Title: Rattus norvegicus Ceramide-1-phosphate transfer protein (Cptp)

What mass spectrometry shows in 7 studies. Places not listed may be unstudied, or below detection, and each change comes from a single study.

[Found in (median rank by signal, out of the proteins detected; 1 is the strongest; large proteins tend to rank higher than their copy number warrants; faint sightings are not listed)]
lateral septum — rank 2400 of 3800 (1 study)
spinal cord — rank 2500 of 3900 (2 studies, 1700 to 3300)
neurointermediate lobe of pituitary — rank 4000 of 7400 (2 studies, 3900 to 4100)
hippocampus — rank 4800 of 8500 (2 studies, 4200 to 5300)